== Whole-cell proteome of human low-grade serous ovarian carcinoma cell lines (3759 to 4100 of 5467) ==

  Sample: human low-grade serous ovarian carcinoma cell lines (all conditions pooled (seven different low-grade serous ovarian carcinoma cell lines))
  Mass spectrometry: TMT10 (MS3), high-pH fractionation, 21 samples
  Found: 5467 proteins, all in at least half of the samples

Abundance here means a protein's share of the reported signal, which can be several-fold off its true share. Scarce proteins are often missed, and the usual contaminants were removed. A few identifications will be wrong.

Rank	Symbol	Protein name	Amount (ppm)	Detected in
3759	DIP2B	Disco-interacting protein 2 homolog B	11	21/21
3760	RABGGTA	Geranylgeranyl transferase type-2 subunit alpha	11	21/21
3761	CCDC138	Coiled-coil domain-containing protein 138	11	21/21
3762	SELENOO	Protein adenylyltransferase SelO, mitochondrial	11	21/21
3763	DDRGK1	DDRGK domain-containing protein 1	11	21/21
3764	RAB11FIP5	Rab11 family-interacting protein 5	11	21/21
3765	MYL6B	Myosin light chain 6B	11	21/21
3766	CAMSAP1	Calmodulin-regulated spectrin-associated protein 1	11	14/21
3767	CDK6	Cyclin-dependent kinase 6	11	21/21
3768	TMX4	Thioredoxin-related transmembrane protein 4	11	21/21
3769	IDUA	Alpha-L-iduronidase	11	21/21
3770	POLR1E	DNA-directed RNA polymerase I subunit RPA49	11	21/21
3771	SYTL1	Synaptotagmin-like protein 1	11	21/21
3772	GCLC	Glutamate--cysteine ligase catalytic subunit	11	21/21
3773	ISG20	Interferon-stimulated gene 20 kDa protein	11	21/21
3774	SHARPIN	Sharpin	11	21/21
3775	PHRF1	PHD and RING finger domain-containing protein 1	11	21/21
3776	CCDC25	Coiled-coil domain-containing protein 25	11	21/21
3777	BMI1	Polycomb complex protein BMI-1	11	21/21
3778	GYS1	Glycogen [starch] synthase, muscle	11	21/21
3779	TYMP	Thymidine phosphorylase	11	21/21
3780	MAZ	Myc-associated zinc finger protein	11	21/21
3781	PHAX	Phosphorylated adapter RNA export protein	11	21/21
3782	CHRAC1	Chromatin accessibility complex protein 1	11	21/21
3783	EXOSC9	Exosome complex component RRP45	11	21/21
3784	CWC27	Spliceosome-associated protein CWC27 homolog	11	21/21
3785	CC2D1B	Coiled-coil and C2 domain-containing protein 1B	11	21/21
3786	GALNS	N-acetylgalactosamine-6-sulfatase	11	21/21
3787	C1orf52	UPF0690 protein C1orf52	11	21/21
3788	TPCN1	Two pore channel protein 1	11	21/21
3789	ZFHX4	Zinc finger homeobox protein 4	11	21/21
3790	AGFG2	Arf-GAP domain and FG repeat-containing protein 2	11	21/21
3791	DVL3	Segment polarity protein dishevelled homolog DVL-3	11	21/21
3792	TDP1	Tyrosyl-DNA phosphodiesterase 1	11	21/21
3793	TMEM120A	Transmembrane protein 120A	11	21/21
3794	MME	Neprilysin	11	21/21
3795	FLAD1	FAD synthase	11	21/21
3796	MIA2	Melanoma inhibitory activity protein 2	11	21/21
3797	COL12A1	Collagen alpha-1(XII) chain	11	21/21
3798	DRG2	Developmentally-regulated GTP-binding protein 2	11	21/21
3799	NCOR1	Nuclear receptor corepressor 1	11	21/21
3800	DEPTOR	DEP domain-containing mTOR-interacting protein	11	21/21
3801	TMEM106B	Transmembrane protein 106B	11	21/21
3802	PALM	Paralemmin-1	11	21/21
3803	OGFOD1	Prolyl 3-hydroxylase OGFOD1	11	21/21
3804	VIPAS39	Spermatogenesis-defective protein 39 homolog	11	21/21
3805	Mgu	Uroporphyrinogen-III synthase	11	21/21
3806	RBM5	RNA-binding protein 5	11	14/21
3807	CYGB	Cytoglobin	11	21/21
3808	AFTPH	Aftiphilin	11	21/21
3809	GRPEL2	GrpE protein homolog 2, mitochondrial	11	21/21
3810	CD70	CD70 antigen	11	21/21
3811	NOL10	Nucleolar protein 10	11	21/21
3812	PBLD	Phenazine biosynthesis-like domain-containing protein	11	21/21
3813	MRPS14	Small ribosomal subunit protein uS14m	11	21/21
3814	LYN	Tyrosine-protein kinase Lyn	11	21/21
3815	NDUFAF7	Protein arginine methyltransferase NDUFAF7, mitochondrial	11	21/21
3816	MRPL18	Large ribosomal subunit protein uL18m	11	21/21
3817	DNAJC16	DnaJ homolog subfamily C member 16	11	21/21
3818	ATG16L1	Autophagy-related protein 16-1	11	21/21
3819	OSBPL10	Oxysterol-binding protein-related protein 10	11	21/21
3820	IGFBP3	Insulin-like growth factor-binding protein 3	11	21/21
3821	NLRP2	NACHT, LRR and PYD domains-containing protein 2	11	21/21
3822	ISY1	Pre-mRNA-splicing factor ISY1 homolog	11	21/21
3823	RAB12	Ras-related protein Rab-12	11	21/21
3824	CASP4	Caspase-4	11	21/21
3825	UBTD1	Ubiquitin domain-containing protein 1	11	21/21
3826	TVP23B	Golgi apparatus membrane protein TVP23 homolog B	11	21/21
3827	DUSP12	Dual specificity protein phosphatase 12	11	21/21
3828	PIGG	GPI ethanolamine phosphate transferase 2, catalytic subunit	11	21/21
3829	ARHGEF10	Rho guanine nucleotide exchange factor 10	11	21/21
3830	TBC1D23	TBC1 domain family member 23	11	21/21
3831	PACS2	Phosphofurin acidic cluster sorting protein 2	11	21/21
3832	SLC35F6	Solute carrier family 35 member F6	11	21/21
3833	SP3	Transcription factor Sp3	11	21/21
3834	OVCA2	Esterase OVCA2	11	21/21
3835	RIOX1	Ribosomal oxygenase 1	11	21/21
3836	WDR33	pre-mRNA 3' end processing protein WDR33	11	21/21
3837	UBE2A	Ubiquitin-conjugating enzyme E2 A	10	21/21
3838	GABPA	GA-binding protein alpha chain	10	21/21
3839	UBAP1	Ubiquitin-associated protein 1	10	21/21
3840	TNXB	Tenascin-X	10	14/21
3841	VRK2	Serine/threonine-protein kinase VRK2	10	21/21
3842	PPP3R1	Calcineurin subunit B type 1	10	21/21
3843	DAPK3	Death-associated protein kinase 3	10	21/21
3844	RALGAPB	Ral GTPase-activating protein subunit beta	10	21/21
3845	HERC4	Probable E3 ubiquitin-protein ligase HERC4	10	14/21
3846	GLTP	Glycolipid transfer protein	10	21/21
3847	ENDOG	Endonuclease G, mitochondrial	10	21/21
3848	TRAPPC3	Trafficking protein particle complex subunit 3	10	21/21
3849	CFB	Complement factor B	10	21/21
3850	BRI3BP	BRI3-binding protein	10	21/21
3851	PHC2	Polyhomeotic-like protein 2	10	21/21
3852	WWC2	Protein WWC2	10	21/21
3853	NOL11	Nucleolar protein 11	10	21/21
3854	CYLD	Ubiquitin carboxyl-terminal hydrolase CYLD	10	21/21
3855	SETX	Probable helicase senataxin	10	21/21
3856	NTMT1	N-terminal Xaa-Pro-Lys N-methyltransferase 1	10	21/21
3857	CBR3	Carbonyl reductase [NADPH] 3	10	21/21
3858	GPALPP1	GPALPP motifs-containing protein 1	10	21/21
3859	ARVCF	Splicing regulator ARVCF	10	21/21
3860	ARF6	ADP-ribosylation factor 6	10	21/21
3861	ODR4	Protein odr-4 homolog	10	21/21
3862	STK4	Serine/threonine-protein kinase 4	10	21/21
3863	EDIL3	EGF-like repeat and discoidin I-like domain-containing protein 3	10	21/21
3864	UBE2G2	Ubiquitin-conjugating enzyme E2 G2	10	21/21
3865	SGPP1	Sphingosine-1-phosphate phosphatase 1	10	21/21
3866	NOC4L	Nucleolar complex protein 4 homolog	10	21/21
3867	BIN3	Bridging integrator 3	10	21/21
3868	CGGBP1	CGG triplet repeat-binding protein 1	10	21/21
3869	ELP3	Elongator complex protein 3	10	21/21
3870	SPAST	Spastin	10	21/21
3871	RNF2	E3 ubiquitin-protein ligase RING2	10	21/21
3872	GSTT1	Glutathione S-transferase theta-1	10	21/21
3873	RBBP9	Serine hydrolase RBBP9	10	21/21
3874	TMEM131L	Transmembrane protein 131-like	10	21/21
3875	GPSM1	G-protein-signaling modulator 1	10	21/21
3876	TXNRD2	Thioredoxin reductase 2, mitochondrial	10	21/21
3877	ANAPC7	Anaphase-promoting complex subunit 7	10	21/21
3878	RYR3	Ryanodine receptor 3	10	14/21
3879	EPN2	Epsin-2	10	21/21
3880	SAA1	Serum amyloid A-1 protein	10	21/21
3881	CFAP54	Cilia- and flagella-associated protein 54	10	21/21
3882	COMMD2	COMM domain-containing protein 2	10	21/21
3883	SMARCA2	SWI/SNF-related matrix-associated actin-dependent regulator of chromatin subfamily A member 2	10	21/21
3884	NSMCE2	E3 SUMO-protein ligase NSE2	10	21/21
3885	POLR3GL	DNA-directed RNA polymerase III subunit RPC7-like	10	21/21
3886	MDN1	Midasin	10	21/21
3887	CCDC51	Mitochondrial potassium channel	10	21/21
3888	MAP3K7	Mitogen-activated protein kinase kinase kinase 7	10	21/21
3889	ACBD6	Acyl-CoA-binding domain-containing protein 6	10	21/21
3890	GPATCH8	G patch domain-containing protein 8	10	21/21
3891	ABCC3	ATP-binding cassette sub-family C member 3	9.9	21/21
3892	VPS37A	Vacuolar protein sorting-associated protein 37A	9.9	21/21
3893	KMT2D	Histone-lysine N-methyltransferase 2D	9.9	21/21
3894	HSBP1	Heat shock factor-binding protein 1	9.9	21/21
3895	SREK1	Splicing regulatory glutamine/lysine-rich protein 1	9.9	21/21
3896	PNKD	Probable thioesterase PNKD	9.9	21/21
3897	ADO	2-aminoethanethiol dioxygenase	9.9	21/21
3898	RWDD1	RWD domain-containing protein 1	9.9	21/21
3899	TRIP4	Activating signal cointegrator 1	9.9	21/21
3900	KIRREL1	Kin of IRRE-like protein 1	9.9	21/21
3901	TXNL4A	Thioredoxin-like protein 4A	9.9	21/21
3902	FKBP11	Peptidyl-prolyl cis-trans isomerase FKBP11	9.8	21/21
3903	ATRAID	All-trans retinoic acid-induced differentiation factor	9.8	21/21
3904	RBPJ	Recombining binding protein suppressor of hairless	9.8	21/21
3905	KATNAL1	Katanin p60 ATPase-containing subunit A-like 1	9.8	21/21
3906	CREB1	Cyclic AMP-responsive element-binding protein 1	9.8	21/21
3907	BST1	ADP-ribosyl cyclase/cyclic ADP-ribose hydrolase 2	9.8	21/21
3908	NFYC	Nuclear transcription factor Y subunit gamma	9.8	21/21
3909	QTRT1	Queuine tRNA-ribosyltransferase catalytic subunit 1	9.8	21/21
3910	TOMM7	Mitochondrial import receptor subunit TOM7 homolog	9.8	21/21
3911	CLCN7	H(+)/Cl(-) exchange transporter 7	9.8	21/21
3912	CCDC146	Coiled-coil domain-containing protein 146	9.8	21/21
3913	ZC3HAV1L	Zinc finger CCCH-type antiviral protein 1-like	9.8	21/21
3914	NEDD4L	E3 ubiquitin-protein ligase NEDD4-like	9.8	21/21
3915	BLOC1S2	Biogenesis of lysosome-related organelles complex 1 subunit 2	9.7	21/21
3916	FUNDC2	FUN14 domain-containing protein 2	9.7	21/21
3917	SAPCD2	Suppressor APC domain-containing protein 2	9.7	21/21
3918	SIRT5	NAD-dependent protein deacylase sirtuin-5, mitochondrial	9.7	21/21
3919	TERF2	Telomeric repeat-binding factor 2	9.7	21/21
3920	ADGRE5	Adhesion G protein-coupled receptor E5	9.7	21/21
3921	DIS3L	DIS3-like exonuclease 1	9.7	21/21
3922	TXN2	Thioredoxin, mitochondrial	9.7	21/21
3923	DUSP23	Dual specificity protein phosphatase 23	9.6	21/21
3924	DVL2	Segment polarity protein dishevelled homolog DVL-2	9.6	21/21
3925	ALG13	UDP-N-acetylglucosamine transferase subunit ALG13	9.6	18/21
3926	DSC2	Desmocollin-2	9.6	21/21
3927	EPM2AIP1	EPM2A-interacting protein 1	9.6	21/21
3928	YIPF4	Protein YIPF4	9.6	21/21
3929	SRGAP2	SLIT-ROBO Rho GTPase-activating protein 2	9.6	21/21
3930	CST6	Cystatin-M	9.6	21/21
3931	BRCC3	Lys-63-specific deubiquitinase BRCC36	9.6	14/21
3932	CCDC85C	Coiled-coil domain-containing protein 85C	9.6	21/21
3933	CACNA2D4	Voltage-dependent calcium channel subunit alpha-2/delta-4	9.6	21/21
3934	MGME1	Mitochondrial genome maintenance exonuclease 1	9.6	21/21
3935	NBAS	NBAS subunit of NRZ tethering complex	9.6	21/21
3936	NFKBIE	NF-kappa-B inhibitor epsilon	9.6	21/21
3937	MIEF1	Mitochondrial ribosome and complex I assembly factor AltMIEF1	9.6	21/21
3938	DHRS3	Short-chain dehydrogenase/reductase 3	9.6	21/21
3939	LRRC41	Leucine-rich repeat-containing protein 41	9.6	21/21
3940	PLEKHO2	Pleckstrin homology domain-containing family O member 2	9.5	21/21
3941	TSC2	Tuberin	9.5	21/21
3942	EXOC5	Exocyst complex component 5	9.5	21/21
3943	FBXL18	F-box/LRR-repeat protein 18	9.5	21/21
3944	ABHD16A	Phosphatidylserine lipase ABHD16A	9.5	21/21
3945	GRK2	Beta-adrenergic receptor kinase 1	9.5	21/21
3946	PCDHB4	Protocadherin beta-4	9.5	21/21
3947	COG4	Conserved oligomeric Golgi complex subunit 4	9.5	21/21
3948	TK1	Thymidine kinase, cytosolic	9.5	21/21
3949	UBR5	E3 ubiquitin-protein ligase UBR5	9.5	21/21
3950	DAXX	Death domain-associated protein 6	9.5	21/21
3951	POLR1C	DNA-directed RNA polymerases I and III subunit RPAC1	9.5	21/21
3952	PCBP4	Poly(rC)-binding protein 4	9.5	21/21
3953	C5orf24	UPF0461 protein C5orf24	9.5	14/21
3954	SLC4A4	Electrogenic sodium bicarbonate cotransporter 1	9.4	21/21
3955	WASHC4	WASH complex subunit 4	9.4	21/21
3956	CAMSAP3	Calmodulin-regulated spectrin-associated protein 3	9.4	21/21
3957	NCAPD3	Condensin-2 complex subunit D3	9.4	14/21
3958	KIF1B	Kinesin-like protein KIF1B	9.4	21/21
3959	OPA3	Optic atrophy 3 protein	9.4	21/21
3960	CCDC9B	Coiled-coil domain-containing protein 9B	9.4	21/21
3961	NKAP	NF-kappa-B-activating protein	9.4	21/21
3962	MYO10	Unconventional myosin-X	9.4	21/21
3963	TANC2	Protein TANC2	9.4	21/21
3964	TANK	TRAF family member-associated NF-kappa-B activator	9.4	21/21
3965	PLGRKT	Plasminogen receptor (KT)	9.4	21/21
3966	SNAPIN	SNARE-associated protein Snapin	9.4	21/21
3967	REXO4	RNA exonuclease 4	9.4	21/21
3968	PPIL4	Peptidyl-prolyl cis-trans isomerase-like 4	9.4	21/21
3969	GAS2L3	GAS2-like protein 3	9.4	21/21
3970	MYO5B	Unconventional myosin-Vb	9.4	21/21
3971	MED25	Mediator of RNA polymerase II transcription subunit 25	9.3	21/21
3972	SPARC	SPARC	9.3	21/21
3973	CEP170B	Centrosomal protein of 170 kDa protein B	9.3	21/21
3974	HMCN1	Hemicentin-1	9.3	14/21
3975	CMC1	COX assembly mitochondrial protein homolog	9.3	21/21
3976	SLC9A1	Sodium/hydrogen exchanger 1	9.3	14/21
3977	TMEM201	Transmembrane protein 201	9.3	21/21
3978	TLE5	TLE family member 5	9.3	21/21
3979	MRPL54	Large ribosomal subunit protein mL54	9.3	21/21
3980	POLR3F	DNA-directed RNA polymerase III subunit RPC6	9.3	21/21
3981	PISD	Phosphatidylserine decarboxylase proenzyme, mitochondrial	9.3	21/21
3982	MCEE	Methylmalonyl-CoA epimerase, mitochondrial	9.3	21/21
3983	AKAP17A	A-kinase anchor protein 17A	9.3	21/21
3984	ALOX5	Polyunsaturated fatty acid 5-lipoxygenase	9.3	21/21
3985	MED20	Mediator of RNA polymerase II transcription subunit 20	9.3	21/21
3986	FHOD1	FH1/FH2 domain-containing protein 1	9.3	21/21
3987	NKRF	NF-kappa-B-repressing factor	9.3	21/21
3988	CCDC9	Coiled-coil domain-containing protein 9	9.3	21/21
3989	HEATR5B	HEAT repeat-containing protein 5B	9.2	21/21
3990	CCDC62	Coiled-coil domain-containing protein 62	9.2	14/21
3991	KCMF1	E3 ubiquitin-protein ligase KCMF1	9.2	21/21
3992	DMAC2	Distal membrane-arm assembly complex protein 2	9.2	21/21
3993	DNMBP	Dynamin-binding protein	9.2	21/21
3994	TBC1D1	TBC1 domain family member 1	9.2	14/21
3995	YEATS4	YEATS domain-containing protein 4	9.2	21/21
3996	AGA	N(4)-(beta-N-acetylglucosaminyl)-L-asparaginase	9.2	21/21
3997	YIPF3	Protein YIPF3	9.2	21/21
3998	EIF4E2	Eukaryotic translation initiation factor 4E type 2	9.2	21/21
3999	RANBP10	Ran-binding protein 10	9.2	21/21
4000	RABEP2	Rab GTPase-binding effector protein 2	9.1	21/21
4001	ASCC2	Activating signal cointegrator 1 complex subunit 2	9.1	21/21
4002	LHPP	Phospholysine phosphohistidine inorganic pyrophosphate phosphatase	9.1	21/21
4003	VAMP2	Vesicle-associated membrane protein 2	9.1	21/21
4004	ZC3H13	Zinc finger CCCH domain-containing protein 13	9.1	21/21
4005	SEMA4D	Semaphorin-4D	9.1	21/21
4006	NUDT2	Bis(5'-nucleosyl)-tetraphosphatase [asymmetrical]	9.1	21/21
4007	MFN2	Mitofusin-2	9	21/21
4008	HSF1	Heat shock factor protein 1	9	21/21
4009	MYCBP2	E3 ubiquitin-protein ligase MYCBP2	9	21/21
4010	POLD3	DNA polymerase delta subunit 3	9	21/21
4011	RFX1	MHC class II regulatory factor RFX1	9	21/21
4012	AKT2	RAC-beta serine/threonine-protein kinase	9	14/21
4013	ANKRD28	Serine/threonine-protein phosphatase 6 regulatory ankyrin repeat subunit A	9	21/21
4014	RIN1	Ras and Rab interactor 1	9	21/21
4015	DHPS	Deoxyhypusine synthase	9	21/21
4016	TRMT11	tRNA (guanine(10)-N(2))-methyltransferase TRMT11	8.9	21/21
4017	STIM2	Stromal interaction molecule 2	8.9	21/21
4018	MAP2	Microtubule-associated protein 2	8.9	21/21
4019	NARS2	Asparaginyl-tRNA synthetase	8.9	21/21
4020	NUP85	Nuclear pore complex protein Nup85	8.9	21/21
4021	ANPEP	Aminopeptidase N	8.9	21/21
4022	SGF29	SAGA-associated factor 29	8.9	21/21
4023	CCDC12	Coiled-coil domain-containing protein 12	8.9	21/21
4024	ETFDH	Electron transfer flavoprotein-ubiquinone oxidoreductase, mitochondrial	8.9	21/21
4025	WDR48	WD repeat-containing protein 48	8.8	21/21
4026	MACO1	Macoilin	8.8	21/21
4027	CSNK1G3	Casein kinase I isoform gamma-3	8.8	21/21
4028	B4GALT1	Beta-1,4-galactosyltransferase 1	8.8	21/21
4029	OSBPL11	Oxysterol-binding protein-related protein 11	8.8	21/21
4030	TMED5	Transmembrane emp24 domain-containing protein 5	8.8	21/21
4031	PPIA	Peptidyl-prolyl cis-trans isomerase A	8.8	21/21
4032	DICER1	Endoribonuclease Dicer	8.8	21/21
4033	UEVLD	Ubiquitin-conjugating enzyme E2 variant 3	8.8	21/21
4034	COG3	Conserved oligomeric Golgi complex subunit 3	8.8	21/21
4035	MIDEAS	Mitotic deacetylase-associated SANT domain protein	8.8	21/21
4036	NR3C1	Glucocorticoid receptor	8.7	21/21
4037	TACC2	Transforming acidic coiled-coil-containing protein 2	8.7	14/21
4038	BCL7C	B-cell CLL/lymphoma 7 protein family member C	8.7	21/21
4039	ISCA2	Iron-sulfur cluster assembly 2 homolog, mitochondrial	8.7	21/21
4040	PTK2B	Protein-tyrosine kinase 2-beta	8.7	21/21
4041	OTUD7B	OTU domain-containing protein 7B	8.7	21/21
4042	ZNF768	Zinc finger protein 768	8.7	21/21
4043	MAP2K7	Dual specificity mitogen-activated protein kinase kinase 7	8.7	21/21
4044	D2HGDH	D-2-hydroxyglutarate dehydrogenase, mitochondrial	8.7	14/21
4045	STX16	Syntaxin-16	8.7	21/21
4046	RBFA	Putative ribosome-binding factor A, mitochondrial	8.7	21/21
4047	DLG2	Disks large homolog 2	8.7	14/21
4048	ACTR1B	Beta-centractin	8.7	21/21
4049	ANKZF1	tRNA endonuclease ANKZF1	8.6	21/21
4050	TBC1D15	TBC1 domain family member 15	8.6	21/21
4051	ARHGEF18	Rho guanine nucleotide exchange factor 18	8.6	21/21
4052	SMG1	Serine/threonine-protein kinase SMG1	8.6	21/21
4053	PPOX	Protoporphyrinogen oxidase	8.6	14/21
4054	S100A8	Protein S100-A8	8.6	21/21
4055	HOOK2	Protein Hook homolog 2	8.6	21/21
4056	ARAP1	Arf-GAP with Rho-GAP domain, ANK repeat and PH domain-containing protein 1	8.6	21/21
4057	RAB9A	Ras-related protein Rab-9A	8.6	21/21
4058	SLX9	Ribosome biogenesis protein SLX9 homolog	8.6	21/21
4059	PLEKHF2	Pleckstrin homology domain-containing family F member 2	8.6	21/21
4060	ZC3H7B	Zinc finger CCCH domain-containing protein 7B	8.6	21/21
4061	NDRG2	Protein NDRG2	8.6	21/21
4062	RBM45	RNA-binding protein 45	8.5	14/21
4063	ZNF148	Zinc finger protein 148	8.5	21/21
4064	ZNF830	Zinc finger protein 830	8.5	21/21
4065	TRIM24	Transcription intermediary factor 1-alpha	8.5	21/21
4066	CREBBP	CREB-binding protein	8.5	21/21
4067	EMC4	ER membrane protein complex subunit 4	8.5	21/21
4068	FTSJ1	tRNA (cytidine(32)/guanosine(34)-2'-O)-methyltransferase	8.5	21/21
4069	UBQLN4	Ubiquilin-4	8.5	21/21
4070	MAPRE3	Microtubule-associated protein RP/EB family member 3	8.5	21/21
4071	KLC4	Kinesin light chain 4	8.5	21/21
4072	PPP6R2	Serine/threonine-protein phosphatase 6 regulatory subunit 2	8.5	21/21
4073	ZNF579	Zinc finger protein 579	8.5	21/21
4074	SETDB1	Histone-lysine N-methyltransferase SETDB1	8.5	21/21
4075	WDR26	WD repeat-containing protein 26	8.5	21/21
4076	CCDC91	Coiled-coil domain-containing protein 91	8.5	21/21
4077	CARD19	Caspase recruitment domain-containing protein 19	8.5	21/21
4078	CEP112	Centrosomal protein of 112 kDa	8.4	21/21
4079	RUNX1	Runt-related transcription factor 1	8.4	21/21
4080	PIH1D1	PIH1 domain-containing protein 1	8.4	14/21
4081	ATP6AP1	V-type proton ATPase subunit S1	8.4	21/21
4082	RELL1	RELT-like protein 1	8.4	21/21
4083	SIPA1L1	Signal-induced proliferation-associated 1-like protein 1	8.4	21/21
4084	ITGA1	Integrin alpha-1	8.4	21/21
4085	TBK1	Serine/threonine-protein kinase TBK1	8.4	21/21
4086	CDKAL1	Threonylcarbamoyladenosine tRNA methylthiotransferase	8.4	21/21
4087	KCTD12	BTB/POZ domain-containing protein KCTD12	8.4	21/21
4088	ANKRD13A	Ankyrin repeat domain-containing protein 13A	8.4	21/21
4089	FZD2	Frizzled-2	8.4	21/21
4090	ARID1B	AT-rich interactive domain-containing protein 1B	8.4	21/21
4091	TRAF3	TNF receptor-associated factor 3	8.4	21/21
4092	KIF23	Kinesin-like protein KIF23	8.3	21/21
4093	TRMT1	tRNA (guanine(26)-N(2))-dimethyltransferase	8.3	21/21
4094	MTR	Methionine synthase	8.3	21/21
4095	SYNRG	Synergin gamma	8.3	21/21
4096	CIB1	Calcium and integrin-binding protein 1	8.3	21/21
4097	TNIP1	TNFAIP3-interacting protein 1	8.3	21/21
4098	MTOR	Serine/threonine-protein kinase mTOR	8.3	21/21
4099	ACAD10	Acyl-CoA dehydrogenase family member 10	8.3	21/21
4100	COG8	Conserved oligomeric Golgi complex subunit 8	8.2	21/21